Equus caballus PXN (Paxillin)

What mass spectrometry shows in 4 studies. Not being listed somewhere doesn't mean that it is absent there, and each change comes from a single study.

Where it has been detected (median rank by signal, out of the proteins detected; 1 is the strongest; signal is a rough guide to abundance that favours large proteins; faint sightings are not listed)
  myofibroblasts	no. 720 of 3200 (1 study)
  left ventricle	no. 1400 of 4500 (1 study)
  right ventricle	no. 1600 of 4600 (1 study)
  right atrium	no. 1800 of 4800 (1 study)
  left atrium	no. 1800 of 3500 (2 studies, 1700 to 1800)
  common digital extensor tendon	no. 1900 of 3800 (1 study)
  deep digital flexor tendon	no. 2000 of 3900 (1 study)
  superficial digital flexor tendon	no. 2200 of 4600 (1 study)